Macaca mulatta CD93 (Complement component C1q receptor)

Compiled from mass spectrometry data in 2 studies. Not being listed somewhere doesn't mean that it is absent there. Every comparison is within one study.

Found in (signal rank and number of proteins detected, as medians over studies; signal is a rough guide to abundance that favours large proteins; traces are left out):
lung; no. 760 of 6200 (1 study)
femoral artery; no. 1100 of 3500 (1 study)
carotid artery; no. 2600 of 4500 (1 study)
uterus; no. 3100 of 4800 (1 study)
skin of back; no. 3400 of 5300 (1 study)
kidney; no. 3600 of 5900 (1 study)
thyroid gland; no. 3300 of 5000 (1 study)
fallopian tube; no. 4000 of 6400 (1 study)
pancreas; no. 3700 of 5300 (1 study)
adrenal gland; no. 4300 of 7100 (1 study)
stomach; no. 4200 of 6600 (1 study)

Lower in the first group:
gestation day 110 vs day 85 — albumin-depleted amniotic fluid from pregnant rhesus macaques — 1.5-fold (n=7)
gestation day 135 vs day 85 — albumin-depleted amniotic fluid from pregnant rhesus macaques — 1.5-fold (n=7)